# RAP1GAP (RAP1 GTPase activating protein), Sus scrofa

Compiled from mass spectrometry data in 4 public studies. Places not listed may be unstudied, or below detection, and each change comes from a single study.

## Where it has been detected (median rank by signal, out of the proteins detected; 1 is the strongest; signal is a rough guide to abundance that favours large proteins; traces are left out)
* caudate nucleus; no. 420 of 5100 (1 study)
* cerebral cortex; no. 920 of 4600 (1 study)
* pituitary gland; no. 2100 of 6400 (1 study)
* pancreas; no. 3400 of 6900 (1 study)

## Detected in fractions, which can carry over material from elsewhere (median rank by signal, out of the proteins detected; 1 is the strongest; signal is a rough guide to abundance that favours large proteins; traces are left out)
* gastric parietal cells, tubulovesicles; no. 550 of 2400 (1 study)
* gastric parietal cells, stimulation-associated vesicles; no. 660 of 2400 (1 study)